**fus, RNA-binding protein FUS in Danio rerio**

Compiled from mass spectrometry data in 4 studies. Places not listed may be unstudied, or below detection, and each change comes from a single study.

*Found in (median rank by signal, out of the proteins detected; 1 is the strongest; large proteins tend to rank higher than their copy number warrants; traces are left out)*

• eye — #980 of 2700 (1 study)
• larval trunk — #2200 of 5700 (1 study)
• PAC2 cells — #2900 of 6400 (1 study)
• liver — #3600 of 5200 (1 study)

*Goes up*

• day 28 (late stationary phase) vs day 4 (early exponential phase), in zebrafish PAC2 embryonic cell line cultured cells: 1.6-fold (n=3)
• day 18 (early stationary phase) vs day 7 (mid-exponential phase), in zebrafish PAC2 embryonic cell line cultured cells: 1.6-fold (n=3)